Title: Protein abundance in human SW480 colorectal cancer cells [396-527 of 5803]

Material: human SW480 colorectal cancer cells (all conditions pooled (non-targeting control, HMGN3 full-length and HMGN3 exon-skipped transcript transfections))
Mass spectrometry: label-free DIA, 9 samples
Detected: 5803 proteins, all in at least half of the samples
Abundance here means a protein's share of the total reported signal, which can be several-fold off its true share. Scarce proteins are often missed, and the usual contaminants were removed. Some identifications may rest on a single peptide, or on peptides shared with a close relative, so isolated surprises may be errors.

Rank	Gene name	Abundance (ppm)	Detected in
396	HLA-C	450	9/9
397	H2AC21	450	9/9
398	ATP5PO	450	9/9
399	PMPCB	450	9/9
400	C1orf167	450	9/9
401	EFTUD2	450	9/9
402	CSTF2	450	9/9
403	ABHD11	450	9/9
404	EMD	440	9/9
405	PPP2R1A	440	9/9
406	NDUFB11	440	9/9
407	CNP	440	9/9
408	ZNF207	440	9/9
409	MOGS	440	9/9
410	EEF1D	440	9/9
411	CPT1A	440	9/9
412	PRPF6	440	9/9
413	RPL34	440	9/9
414	MSN	430	9/9
415	XRN2	430	9/9
416	EIF4G1	430	9/9
417	HADH	430	9/9
418	GSTK1	430	9/9
419	GSTO1	430	9/9
420	GTF2I	430	9/9
421	CHMP4B	430	9/9
422	CPSF6	430	9/9
423	NDUFS3	420	9/9
424	RAB6A	420	9/9
425	MRPS6	420	9/9
426	Anionic	420	9/9
427	CCT5	420	9/9
428	ARPC5	420	9/9
429	PA2G4	420	9/9
430	LIMA1	420	9/9
431	NOP2	420	9/9
432	TAGLN2	420	9/9
433	FASN	420	9/9
434	TOP2A	410	9/9
435	ANXA3	410	9/9
436	MTHFD2	410	9/9
437	SRRM2	410	9/9
438	ALDH2	410	9/9
439	HM13	410	9/9
440	HINT2	410	9/9
441	TST	410	9/9
442	TCP1	410	9/9
443	LGALS3	400	9/9
444	H1-4	400	9/9
445	SF3B2	400	9/9
446	GMPS	400	9/9
447	CELF1	400	9/9
448	OPA1	400	9/9
449	MPZL2	400	9/9
450	CORO1C	400	9/9
451	GNG5	400	9/9
452	SLC25A24	400	9/9
453	DNAJB11	400	9/9
454	PRPF8	400	9/9
455	NUMA1	390	9/9
456	SSR1	390	9/9
457	EEF1B2	390	9/9
458	RAB1A	390	9/9
459	CNN2	390	9/9
460	CMAS	390	9/9
461	NOP56	390	9/9
462	SERBP1	390	9/9
463	UBA2	390	9/9
464	SYNGR2	390	9/9
465	RAB10	390	9/9
466	PLOD3	380	9/9
467	PAICS	380	9/9
468	C16orf89	380	9/9
469	SNRPF	380	9/9
470	TFAM	380	9/9
471	ARHGDIA	380	9/9
472	TXNDC12	380	9/9
473	CYC1	380	9/9
474	DDX21	380	9/9
475	SEPTIN9	380	9/9
476	CDC42	380	9/9
477	PSMC2	380	9/9
478	EIF5B	380	9/9
479	ADRM1	380	9/9
480	CD2BP2	380	9/9
481	GSTP1	370	9/9
482	SEC61A1	370	9/9
483	GLUD1	370	9/9
484	Trypsin	370	9/9
485	ERP29	370	9/9
486	HNRNPH1	370	9/9
487	EXOSC6	370	9/9
488	TMEM43	370	9/9
489	DEK	370	9/9
490	RPS21	370	9/9
491	S100A13	370	9/9
492	ALDH18A1	370	9/9
493	MAGT1	370	9/9
494	NOP58	370	9/9
495	SAP18	370	9/9
496	RBBP7	370	9/9
497	RPL36	370	9/9
498	ACOT9	370	9/9
499	TUT4	370	8/9
500	MACROH2A1	370	9/9
501	DIABLO	370	9/9
502	DDX23	360	9/9
503	C1QBP	360	9/9
504	CCT6A	360	9/9
505	NAMPT	360	9/9
506	HNRNPUL1	360	9/9
507	CDC37	360	9/9
508	PSMD2	360	9/9
509	BCLAF1	360	9/9
510	ATP2A2	360	9/9
511	HSDL2	360	9/9
512	IPO7	360	9/9
513	PSPC1	360	9/9
514	EPRS1	360	9/9
515	IGF2BP2	360	9/9
516	MTHFD1	360	9/9
517	LONP1	350	9/9
518	PON2	350	9/9
519	APEX1	350	9/9
520	TUBA4A	350	9/9
521	AFG3L2	350	9/9
522	PPP1CB	350	9/9
523	CDC5L	350	9/9
524	COX17	350	8/9
525	PIAS4	350	9/9
526	STT3B	350	9/9
527	SNX3	350	9/9